## Family with sequence similarity 98 member B (FAM98B) in Sus scrofa

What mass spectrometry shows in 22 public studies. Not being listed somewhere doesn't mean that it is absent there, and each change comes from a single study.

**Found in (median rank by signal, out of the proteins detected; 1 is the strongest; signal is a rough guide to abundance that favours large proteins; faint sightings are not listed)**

- pancreatic ductal organoids — rank 990 of 8300 (1 study)
- pancreas — rank 1200 of 6500 (2 studies)
- peripheral blood mononuclear cells — rank 850 of 2800 (1 study)
- ileum — rank 970 of 3300 (1 study)
- granulosa cells — rank 1200 of 3700 (2 studies, 320 to 2000)
- left ventricle — rank 1600 of 5000 (1 study)
- lung — rank 1500 of 4200 (2 studies)
- right ventricle — rank 1700 of 5000 (1 study)
- longissimus dorsi muscle — rank 1700 of 5100 (1 study)
- right atrium — rank 1700 of 5200 (1 study)
- left atrium — rank 1800 of 5200 (1 study)
- vocal fold — rank 970 of 1600 (1 study)
- jejunum — rank 1500 of 3500 (1 study)
- liver — rank 2000 of 5600 (1 study)
- lung lower lobe — rank 1500 of 3200 (1 study)
- lung upper lobe — rank 1500 of 2900 (1 study)
- endometrium — rank 1900 of 5100 (1 study)
- lung — rank 1900 of 4600 (1 study)
- stomach pylorus — rank 1600 of 3000 (1 study)
- IPEC-J2 cells (Sus scrofa with Salmonella enterica) — rank 1300 of 2100 (1 study)
- airway leukocytes — rank 1500 of 2400 (1 study)
- skeletal muscle — rank 1700 of 3000 (1 study)
- anterior pituitary cells — rank 2500 of 6400 (1 study)
- cerebral cortex — rank 2300 of 4600 (1 study)
- proximal colon — rank 2000 of 3500 (1 study)
- kidney — rank 2000 of 3300 (1 study)
- duodenum — rank 2300 of 3500 (1 study)
- heart left ventricle — rank 2400 of 3500 (1 study)
- caudate nucleus — rank 3000 of 5100 (1 study)

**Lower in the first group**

- longissimus dorsi muscle of large-body Lijiang pigs | 6 months vs 0 months old, large-body Lijiang pigs | 1.5× (n=3)